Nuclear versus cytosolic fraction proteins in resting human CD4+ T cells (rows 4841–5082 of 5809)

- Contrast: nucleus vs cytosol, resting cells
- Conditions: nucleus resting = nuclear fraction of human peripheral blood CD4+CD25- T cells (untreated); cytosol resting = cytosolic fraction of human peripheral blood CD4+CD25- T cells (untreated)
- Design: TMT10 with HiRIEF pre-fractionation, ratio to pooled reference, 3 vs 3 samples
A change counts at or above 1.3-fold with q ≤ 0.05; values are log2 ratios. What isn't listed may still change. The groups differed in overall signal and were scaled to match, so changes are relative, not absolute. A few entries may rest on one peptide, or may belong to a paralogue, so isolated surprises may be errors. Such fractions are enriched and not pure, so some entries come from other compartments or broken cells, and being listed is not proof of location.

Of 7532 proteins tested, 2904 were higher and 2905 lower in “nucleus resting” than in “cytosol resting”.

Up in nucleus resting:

| symbol | description | log2 ratio | replicates agreeing | q |
| --- | --- | --- | --- | --- |
| PRAF2 | PRA1 family protein 2 | +0.8 | 3/3 | 0.01 |
| ZNF609 | Zinc finger protein 609 | +0.8 | 3/3 | 0.007 |
| TAPT1 | Transmembrane anterior posterior transformation protein 1 homolog | +0.8 | 3/3 | 0.02 |
| IDH2 | Isocitrate dehydrogenase [NADP], mitochondrial | +0.8 | 3/3 | 0.008 |
| ITGB5 | Integrin beta-5 | +0.8 | 3/3 | 0.02 |
| EXOSC7 | Exosome complex component RRP42 | +0.8 | 3/3 | 0.009 |
| SUCLG1 | Succinate--CoA ligase [ADP/GDP-forming] subunit alpha, mitochondrial | +0.8 | 3/3 | 0.009 |
| METTL7A | methyltransferase like 7A | +0.8 | 3/3 | 0.03 |
| LRMP | lymphoid restricted membrane protein | +0.8 | 3/3 | 0.01 |
| GOLGA5 | Golgin subfamily A member 5 | +0.8 | 3/3 | 0.009 |
| CSNK1A1 | Casein kinase I isoform alpha | +0.8 | 3/3 | 0.02 |
| PMPCB | Mitochondrial-processing peptidase subunit beta | +0.8 | 3/3 | 0.007 |
| SLC38A10 | Solute carrier family 38 member 10 | +0.8 | 3/3 | 0.01 |
| TMEM223 | Transmembrane protein 223 | +0.8 | 3/3 | 0.02 |
| YJU2B | Probable splicing factor YJU2B | +0.8 | 3/3 | 0.01 |
| MRPL24 | Large ribosomal subunit protein uL24m | +0.8 | 3/3 | 0.02 |
| PTGES2 | Prostaglandin E synthase 2 | +0.8 | 3/3 | 0.02 |
| GTPBP3 | 5-taurinomethyluridine-[tRNA] synthase subunit GTPB3, mitochondrial | +0.8 | 3/3 | 0.03 |
| TMEM65 | Transmembrane protein 65 | +0.8 | 3/3 | 0.02 |
| PTPRA | Receptor-type tyrosine-protein phosphatase alpha | +0.8 | 3/3 | 0.005 |
| ACADM | Medium-chain specific acyl-CoA dehydrogenase, mitochondrial | +0.8 | 3/3 | 0.009 |
| APOBEC3C | DNA dC->dU-editing enzyme APOBEC-3C | +0.8 | 3/3 | 0.02 |
| ABCC1 | Multidrug resistance-associated protein 1 | +0.8 | 3/3 | 0.007 |
| MTX1 | Metaxin-1 | +0.8 | 3/3 | 0.009 |
| LGALS8 | Galectin-8 | +0.8 | 3/3 | 0.007 |
| SPCS1 | signal peptidase complex subunit 1 | +0.8 | 3/3 | 0.02 |
| ENDOD1 | Endonuclease domain-containing 1 protein | +0.8 | 3/3 | 0.01 |
| SEC62 | Translocation protein SEC62 | +0.8 | 3/3 | 0.02 |
| L2HGDH | L-2-hydroxyglutarate dehydrogenase, mitochondrial | +0.8 | 3/3 | 0.01 |
| SLC12A6 | Solute carrier family 12 member 6 | +0.8 | 3/3 | 0.006 |
| MCEE | Methylmalonyl-CoA epimerase, mitochondrial | +0.8 | 3/3 | 0.007 |
| NDUFB10 | NADH dehydrogenase [ubiquinone] 1 beta subcomplex subunit 10 | +0.8 | 3/3 | 0.009 |
| RALA | Ras-related protein Ral-A | +0.8 | 3/3 | 0.01 |
| SLC12A7 | Solute carrier family 12 member 7 | +0.8 | 3/3 | 0.03 |
| EXOSC1 | exosome component 1 | +0.8 | 3/3 | 0.009 |
| EDC3 | Enhancer of mRNA-decapping protein 3 | +0.8 | 3/3 | 0.03 |
| SLC27A4 | Long-chain fatty acid transport protein 4 | +0.8 | 3/3 | 0.007 |
| MROH8 | maestro heat like repeat family member 8 | +0.8 | 3/3 | 0.02 |
| ENTPD4 | Ectonucleoside triphosphate diphosphohydrolase 4 | +0.8 | 3/3 | 0.02 |
| LYSMD3 | LysM and putative peptidoglycan-binding domain-containing protein 3 | +0.8 | 3/3 | 0.01 |
| RING1 | E3 ubiquitin-protein ligase RING1 | +0.8 | 3/3 | 0.01 |
| CLK3 | Dual specificity protein kinase CLK3 | +0.8 | 3/3 | 0.006 |
| ARL6IP5 | PRA1 family protein 3 | +0.8 | 3/3 | 0.01 |
| SDE2 | Splicing regulator SDE2 | +0.8 | 3/3 | 0.01 |
| PUF60 | poly(U) binding splicing factor 60KDa | +0.8 | 3/3 | 0.006 |
| AGK | acylglycerol kinase | +0.8 | 3/3 | 0.006 |
| LSG1 | Large subunit GTPase 1 homolog | +0.8 | 3/3 | 0.007 |
| ENSP00000461324.1 |  | +0.8 | 3/3 | 0.008 |
| AGR2 | anterior gradient 2, protein disulphide isomerase family member | +0.8 | 2/2 | 0.02 |
| MTRES1 | Mitochondrial transcription rescue factor 1 | +0.8 | 3/3 | 0.007 |
| TBXAS1 | Thromboxane-A synthase | +0.8 | 3/3 | 0.01 |
| ALG2 | Alpha-1,3/1,6-mannosyltransferase ALG2 | +0.8 | 3/3 | 0.01 |
| STING1 | Stimulator of interferon genes protein | +0.8 | 3/3 | 0.009 |
| PHYH | Phytanoyl-CoA dioxygenase, peroxisomal | +0.8 | 2/2 | 0.03 |
| DHTKD1 | 2-oxoadipate dehydrogenase complex component E1 | +0.8 | 3/3 | 0.008 |
| FAS | Tumor necrosis factor receptor superfamily member 6 | +0.8 | 3/3 | 0.008 |
| MRPS7 | Small ribosomal subunit protein uS7m | +0.8 | 3/3 | 0.03 |
| ISCA2 | Iron-sulfur cluster assembly 2 homolog, mitochondrial | +0.8 | 3/3 | 0.02 |
| FAHD1 | Oxaloacetate tautomerase FAHD1, mitochondrial | +0.8 | 3/3 | 0.01 |
| MRPL58 | Large ribosomal subunit protein mL62 | +0.8 | 3/3 | 0.02 |
| TMEM30A | Cell cycle control protein 50A | +0.8 | 3/3 | 0.009 |
| THEM4 | Acyl-coenzyme A thioesterase THEM4 | +0.8 | 3/3 | 0.01 |
| PTPRC | Receptor-type tyrosine-protein phosphatase C | +0.8 | 3/3 | 0.01 |
| PEX11B | Peroxisomal membrane protein 11B | +0.8 | 3/3 | 0.02 |
| EXOSC5 | Exosome complex component RRP46 | +0.8 | 3/3 | 0.03 |
| CCDC134 | Coiled-coil domain-containing protein 134 | +0.8 | 3/3 | 0.01 |
| GNAQ | Guanine nucleotide-binding protein G(q) subunit alpha | +0.8 | 3/3 | 0.006 |
| BLTP2 | Bridge-like lipid transfer protein family member 2 | +0.8 | 3/3 | 0.007 |
| BACH2 | Transcription regulator protein BACH2 | +0.8 | 3/3 | 0.03 |
| TMED1 | Transmembrane emp24 domain-containing protein 1 | +0.8 | 3/3 | 0.03 |
| MMUT | Methylmalonyl-CoA mutase, mitochondrial | +0.8 | 3/3 | 0.02 |
| ATP1B1 | Sodium/potassium-transporting ATPase subunit beta-1 | +0.7 | 3/3 | 0.006 |
| RPL38 | Large ribosomal subunit protein eL38 | +0.7 | 3/3 | 0.02 |
| IVD | isovaleryl-CoA dehydrogenase | +0.7 | 3/3 | 0.02 |
| CPOX | coproporphyrinogen oxidase | +0.7 | 3/3 | 0.01 |
| OXNAD1 | oxidoreductase NAD binding domain containing 1 | +0.7 | 3/3 | 0.007 |
| TRBV24-1 | T cell receptor beta variable 24-1 | +0.7 | 3/3 | 0.01 |
| HIBADH | 3-hydroxyisobutyrate dehydrogenase, mitochondrial | +0.7 | 3/3 | 0.01 |
| ALCAM | CD166 antigen | +0.7 | 3/3 | 0.01 |
| SYNJ2BP-COX16 | SYNJ2BP-COX16 readthrough | +0.7 | 3/3 | 0.009 |
| ITGAL | integrin subunit alpha L | +0.7 | 3/3 | 0.03 |
| RAB3D | Ras-related protein Rab-3D | +0.7 | 3/3 | 0.04 |
| GRPEL1 | GrpE protein homolog 1, mitochondrial | +0.7 | 3/3 | 0.009 |
| VPS13A | Intermembrane lipid transfer protein VPS13A | +0.7 | 3/3 | 0.01 |
| SLC2A4RG | SLC2A4 regulator | +0.7 | 2/2 | 0.04 |
| DHODH | Dihydroorotate dehydrogenase (quinone), mitochondrial | +0.7 | 3/3 | 0.009 |
| QKI | KH domain-containing RNA-binding protein QKI | +0.7 | 3/3 | 0.01 |
| DDB1 | DNA damage-binding protein 1 | +0.7 | 3/3 | 0.03 |
| IGFALS | Insulin-like growth factor-binding protein complex acid labile subunit | +0.7 | 3/3 | 0.03 |
| EMC7 | Endoplasmic reticulum membrane protein complex subunit 7 | +0.7 | 3/3 | 0.02 |
| SSRP1 | FACT complex subunit SSRP1 | +0.7 | 3/3 | 0.007 |
| TRIM33 | E3 ubiquitin-protein ligase TRIM33 | +0.7 | 3/3 | 0.007 |
| TRBV10-1 | T cell receptor beta variable 10-1 | +0.7 | 3/3 | 0.03 |
| TIMM10B | Mitochondrial import inner membrane translocase subunit Tim10 B | +0.7 | 3/3 | 0.02 |
| SLC30A7 | Zinc transporter 7 | +0.7 | 3/3 | 0.01 |
| MLYCD | Malonyl-CoA decarboxylase, mitochondrial | +0.7 | 3/3 | 0.01 |
| M6PR | Cation-dependent mannose-6-phosphate receptor | +0.7 | 3/3 | 0.02 |
| USP12 | Ubiquitin carboxyl-terminal hydrolase 12 | +0.7 | 3/3 | 0.009 |
| RBL2 | Retinoblastoma-like protein 2 | +0.7 | 3/3 | 0.006 |
| GIMAP1 | GTPase IMAP family member 1 | +0.7 | 3/3 | 0.01 |
| EXOSC4 | Exosome complex component RRP41 | +0.7 | 3/3 | 0.01 |
| RGS19 | Regulator of G-protein signaling 19 | +0.7 | 3/3 | 0.02 |
| FDXR | ferredoxin reductase | +0.7 | 3/3 | 0.007 |
| DOCK10 | Dedicator of cytokinesis protein 10 | +0.7 | 3/3 | 0.009 |
| SFXN3 | Sideroflexin-3 | +0.7 | 3/3 | 0.01 |
| BAD | Bcl2-associated agonist of cell death | +0.7 | 3/3 | 0.01 |
| EAF1 | ELL-associated factor 1 | +0.7 | 3/3 | 0.02 |
| MED28 | Mediator of RNA polymerase II transcription subunit 28 | +0.7 | 3/3 | 0.05 |
| ARG1 | Arginase-1 | +0.7 | 3/3 | 0.03 |
| MTX3 | Metaxin-3 | +0.7 | 3/3 | 0.02 |
| RFC4 | Replication factor C subunit 4 | +0.7 | 3/3 | 0.01 |
| RANBP10 | Ran-binding protein 10 | +0.7 | 3/3 | 0.02 |
| LNPEP | Leucyl-cystinyl aminopeptidase | +0.7 | 3/3 | 0.008 |
| HLA-DRA | HLA class II histocompatibility antigen, DR alpha chain | +0.7 | 3/3 | 0.02 |
| ACSM3 | acyl-CoA synthetase medium-chain family member 3 | +0.7 | 3/3 | 0.04 |
| EMC1 | ER membrane protein complex subunit 1 | +0.7 | 3/3 | 0.008 |
| GPD2 | Glycerol-3-phosphate dehydrogenase, mitochondrial | +0.7 | 3/3 | 0.01 |
| VSIR | V-type immunoglobulin domain-containing suppressor of T-cell activation | +0.7 | 3/3 | 0.02 |
| ABCB10 | ATP-binding cassette sub-family B member 10, mitochondrial | +0.7 | 3/3 | 0.03 |
| DAP3 | Small ribosomal subunit protein mS29 | +0.7 | 3/3 | 0.008 |
| NCBP2AS2 | Protein NCBP2AS2 | +0.7 | 2/2 | 0.03 |

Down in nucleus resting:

| gene name | protein | log2 ratio | replicates agreeing | q |
| --- | --- | --- | --- | --- |
| NFATC3 | Nuclear factor of activated T-cells, cytoplasmic 3 | -1.0 | 3/3 | 0.04 |
| POGLUT2 | Protein O-glucosyltransferase 2 | -1.0 | 3/3 | 0.03 |
| AAMDC | Mth938 domain-containing protein | -1.0 | 3/3 | 0.05 |
| PTK2 | protein tyrosine kinase 2 | -1.0 | 3/3 | 0.002 |
| PMS1 | PMS1 homolog 1, mismatch repair system component | -1.0 | 2/2 | 0.01 |
| MTMR10 | Myotubularin-related protein 10 | -1.0 | 3/3 | 0.004 |
| COPG2 | Coatomer subunit gamma-2 | -1.0 | 3/3 | 0.002 |
| PPP4C | Serine/threonine-protein phosphatase 4 catalytic subunit | -1.0 | 3/3 | 0.003 |
| MTSS1 | Protein MTSS 1 | -1.0 | 3/3 | 0.005 |
| COG2 | Conserved oligomeric Golgi complex subunit 2 | -1.0 | 3/3 | 0.003 |
| HUS1 | Checkpoint protein HUS1 | -1.0 | 3/3 | 0.002 |
| KLHL36 | Kelch-like protein 36 | -1.0 | 3/3 | 0.004 |
| WDR77 | Methylosome protein WDR77 | -1.0 | 3/3 | 0.008 |
| CLTB | Clathrin light chain B | -1.0 | 3/3 | 0.002 |
| TRAF6 | TNF receptor-associated factor 6 | -1.0 | 3/3 | 0.01 |
| STXBP5 | Syntaxin-binding protein 5 | -1.0 | 3/3 | 0.003 |
| RPL34 | Large ribosomal subunit protein eL34 | -1.0 | 3/3 | 0.003 |
| FAM91A1 | Protein FAM91A1 | -1.0 | 3/3 | 0.002 |
| NOB1 | RNA-binding protein NOB1 | -1.0 | 3/3 | 0.003 |
| ARHGAP15 | Rho GTPase-activating protein 15 | -1.0 | 3/3 | 0.008 |
| TTC33 | Tetratricopeptide repeat protein 33 | -1.0 | 3/3 | 0.002 |
| OTUD7B | OTU domain-containing protein 7B | -1.0 | 3/3 | 0.04 |
| DUS3L | tRNA-dihydrouridine(47) synthase [NAD(P)(+)]-like | -1.0 | 3/3 | 0.003 |
| RPS23 | Small ribosomal subunit protein uS12 | -1.0 | 3/3 | 0.006 |
| GOLPH3 | Golgi phosphoprotein 3 | -1.0 | 3/3 | 0.008 |
| ENDOV | endonuclease V | -1.0 | 2/2 | 0.03 |
| GCFC2 | Intron Large complex component GCFC2 | -1.0 | 3/3 | 0.01 |
| LRSAM1 | E3 ubiquitin-protein ligase LRSAM1 | -1.0 | 3/3 | 0.005 |
| SMCR8 | Guanine nucleotide exchange protein SMCR8 | -1.0 | 3/3 | 0.002 |
| HERC5 | E3 ISG15--protein ligase HERC5 | -1.0 | 3/3 | 0.003 |
| TTC9C | Tetratricopeptide repeat protein 9C | -1.0 | 3/3 | 0.004 |
| DDX60L | DEAD-box helicase 60-like | -1.0 | 3/3 | 0.006 |
| DIP2A | Disco-interacting protein 2 homolog A | -1.0 | 3/3 | 0.004 |
| IZUMO1 | Izumo sperm-egg fusion protein 1 | -1.0 | 2/2 | 0.02 |
| PPT1 | Palmitoyl-protein thioesterase 1 | -1.0 | 3/3 | 0.01 |
| SPART | Spartin | -1.0 | 3/3 | 0.005 |
| WDR6 | WD repeat domain 6 | -1.0 | 3/3 | 0.006 |
| PDE12 | phosphodiesterase 12 | -1.0 | 3/3 | 0.004 |
| ALKBH3 | Alpha-ketoglutarate-dependent dioxygenase alkB homolog 3 | -1.0 | 3/3 | 0.005 |
| STARD9 | StAR-related lipid transfer protein 9 | -1.0 | 2/2 | 0.01 |
| BCCIP | BRCA2 and CDKN1A-interacting protein | -1.0 | 3/3 | 0.003 |
| RPA1 | Replication protein A 70 kDa DNA-binding subunit | -1.0 | 3/3 | 0.003 |
| RPL10A | Large ribosomal subunit protein uL1 | -1.0 | 3/3 | 0.003 |
| TRAPPC14 | Trafficking protein particle complex subunit 14 | -1.0 | 3/3 | 0.002 |
| NAXD | ATP-dependent (S)-NAD(P)H-hydrate dehydratase | -1.0 | 3/3 | 0.02 |
| RBM38 | RNA-binding protein 38 | -1.0 | 3/3 | 0.004 |
| ANKRD17 | ankyrin repeat domain 17 | -1.0 | 3/3 | 0.003 |
| HAUS4 | HAUS augmin like complex subunit 4 | -1.0 | 3/3 | 0.003 |
| FIG4 | Polyphosphoinositide phosphatase | -1.0 | 3/3 | 0.01 |
| BAG6 | Large proline-rich protein BAG6 | -1.0 | 3/3 | 0.004 |
| PIKFYVE | 1-phosphatidylinositol 3-phosphate 5-kinase | -1.0 | 3/3 | 0.004 |
| DHX29 | ATP-dependent RNA helicase DHX29 | -1.0 | 3/3 | 0.003 |
| CTSH | cathepsin H | -1.0 | 3/3 | 0.02 |
| TAX1BP1 | Tax1-binding protein 1 | -1.0 | 3/3 | 0.003 |
| MYL6B | Myosin light chain 6B | -1.0 | 2/2 | 0.02 |
| RNF7 | RING-box protein 2 | -1.0 | 3/3 | 0.04 |
| CARD17 | caspase recruitment domain family member 17 | -1.0 | 3/3 | 0.05 |
| AHNAK | Neuroblast differentiation-associated protein AHNAK | -1.0 | 3/3 | 0.002 |
| NEK1 | Serine/threonine-protein kinase Nek1 | -1.0 | 3/3 | 0.009 |
| RRAGA | Ras-related GTP-binding protein A | -1.0 | 2/2 | 0.02 |
| TXNL4B | Thioredoxin-like protein 4B | -1.0 | 3/3 | 0.004 |
| HAUS1 | HAUS augmin-like complex subunit 1 | -1.0 | 3/3 | 0.004 |
| PREPL | Prolyl endopeptidase-like | -1.0 | 3/3 | 0.003 |
| SH2D2A | SH2 domain-containing protein 2A | -1.0 | 3/3 | 0.03 |
| WDR44 | WD repeat-containing protein 44 | -1.0 | 3/3 | 0.004 |
| SBNO1 | Protein strawberry notch homolog 1 | -1.0 | 3/3 | 0.003 |
| PRKRA | Interferon-inducible double-stranded RNA-dependent protein kinase activator A | -1.0 | 3/3 | 0.005 |
| C1orf52 | UPF0690 protein C1orf52 | -0.9 | 3/3 | 0.007 |
| CARMIL2 | Capping protein, Arp2/3 and myosin-I linker protein 2 | -0.9 | 3/3 | 0.003 |
| AP3S1 | AP-3 complex subunit sigma-1 | -0.9 | 3/3 | 0.006 |
| GFOD2 | Glucose-fructose oxidoreductase domain-containing protein 2 | -0.9 | 3/3 | 0.004 |
| PPP2R5B | Serine/threonine-protein phosphatase 2A 56 kDa regulatory subunit beta isoform | -0.9 | 3/3 | 0.003 |
| USP13 | Ubiquitin carboxyl-terminal hydrolase 13 | -0.9 | 3/3 | 0.03 |
| TSC22D3 | TSC22 domain family protein 3 | -0.9 | 2/2 | 0.03 |
| CUTC | Copper homeostasis protein cutC homolog | -0.9 | 3/3 | 0.003 |
| SHOC2 | Leucine-rich repeat protein SHOC-2 | -0.9 | 3/3 | 0.004 |
| USP28 | Ubiquitin carboxyl-terminal hydrolase 28 | -0.9 | 3/3 | 0.007 |
| DYNLT1 | dynein light chain Tctex-type 1 | -0.9 | 3/3 | 0.008 |
| CTDP1 | RNA polymerase II subunit A C-terminal domain phosphatase | -0.9 | 3/3 | 0.003 |
| UBASH3A | Ubiquitin-associated and SH3 domain-containing protein A | -0.9 | 3/3 | 0.002 |
| PRPSAP2 | Phosphoribosyl pyrophosphate synthase-associated protein 2 | -0.9 | 3/3 | 0.01 |
| SEPHS2 | Selenide, water dikinase 2 | -0.9 | 3/3 | 0.005 |
| RPS7 | ribosomal protein S7 | -0.9 | 3/3 | 0.006 |
| ARL5A | ADP-ribosylation factor-like protein 5A | -0.9 | 3/3 | 0.01 |
| RCBTB1 | RCC1 and BTB domain-containing protein 1 | -0.9 | 2/2 | 0.02 |
| ADAP1 | ArfGAP with dual PH domains 1 | -0.9 | 3/3 | 0.004 |
| METAP1 | Methionine aminopeptidase 1 | -0.9 | 3/3 | 0.003 |
| ARHGEF2 | Rho guanine nucleotide exchange factor 2 | -0.9 | 3/3 | 0.007 |
| TPD52L2 | Tumor protein D54 | -0.9 | 3/3 | 0.003 |
| RNF34 | E3 ubiquitin-protein ligase RNF34 | -0.9 | 3/3 | 0.004 |
| ZYG11B | Protein zyg-11 homolog B | -0.9 | 3/3 | 0.003 |
| RBX1 | E3 ubiquitin-protein ligase RBX1 | -0.9 | 3/3 | 0.004 |
| SMG5 | Nonsense-mediated mRNA decay factor SMG5 | -0.9 | 3/3 | 0.002 |
| CNOT11 | CCR4-NOT transcription complex subunit 11 | -0.9 | 3/3 | 0.01 |
| RPL30 | Large ribosomal subunit protein eL30 | -0.9 | 3/3 | 0.004 |
| BLOC1S1 | Biogenesis of lysosome-related organelles complex 1 subunit 1 | -0.9 | 3/3 | 0.003 |
| RPL29 | Large ribosomal subunit protein eL29 | -0.9 | 3/3 | 0.006 |
| CNOT10 | CCR4-NOT transcription complex subunit 10 | -0.9 | 3/3 | 0.003 |
| ABCF2 | ATP-binding cassette sub-family F member 2 | -0.9 | 3/3 | 0.005 |
| LYPLAL1 | Lysophospholipase-like protein 1 | -0.9 | 3/3 | 0.01 |
| CWF19L1 | CWF19-like protein 1 | -0.9 | 3/3 | 0.009 |
| ADO | 2-aminoethanethiol dioxygenase | -0.9 | 3/3 | 0.02 |
| RPL18A | Large ribosomal subunit protein eL20 | -0.9 | 3/3 | 0.009 |
| TSC2 | Tuberin | -0.9 | 3/3 | 0.005 |
| MCM6 | DNA replication licensing factor MCM6 | -0.9 | 3/3 | 0.008 |
| GBP5 | Guanylate-binding protein 5 | -0.9 | 3/3 | 0.004 |
| DFFB | DNA fragmentation factor subunit beta | -0.9 | 3/3 | 0.03 |
| FLAD1 | FAD synthase | -0.9 | 3/3 | 0.004 |
| ARL1 | ADP-ribosylation factor-like protein 1 | -0.9 | 3/3 | 0.009 |
| F8A1 | 40-kDa huntingtin-associated protein | -0.9 | 3/3 | 0.03 |
| MINK1 | Misshapen-like kinase 1 | -0.9 | 3/3 | 0.003 |
| RPS27L | Ribosomal protein eS27-like | -0.9 | 3/3 | 0.01 |
| KDM5C | Lysine-specific demethylase 5C | -0.9 | 3/3 | 0.006 |
| ARHGEF11 | Rho guanine nucleotide exchange factor 11 | -0.9 | 3/3 | 0.03 |
| ANKHD1-EIF4EBP3 | ANKHD1-EIF4EBP3 readthrough | -0.9 | 3/3 | 0.004 |
| GUK1 | Guanylate kinase | -0.9 | 3/3 | 0.01 |
| SLC5A6 | Sodium-dependent multivitamin transporter | -0.9 | 2/2 | 0.03 |
| ARHGAP17 | Rho GTPase-activating protein 17 | -0.9 | 3/3 | 0.003 |
| AGTRAP | Type-1 angiotensin II receptor-associated protein | -0.9 | 2/2 | 0.05 |
| MAP2K5 | Dual specificity mitogen-activated protein kinase kinase 5 | -0.9 | 3/3 | 0.02 |
| RNF166 | E3 ubiquitin-protein ligase RNF166 | -0.9 | 3/3 | 0.004 |